## Bcl-2-interacting killer (Bik) in Mus musculus

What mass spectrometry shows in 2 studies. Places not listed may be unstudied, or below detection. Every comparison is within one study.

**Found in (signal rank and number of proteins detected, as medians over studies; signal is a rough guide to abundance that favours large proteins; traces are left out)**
* late 2-cell embryo [rank 3100 of 5200 (2 studies)]
* MII oocytes [rank 3400 of 5200 (2 studies, 3100 to 3700)]

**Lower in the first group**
* cycloheximide (12 h) vs untreated (12 h) — cultured early preimplantation embryos of mice — 3.1-fold (n=2)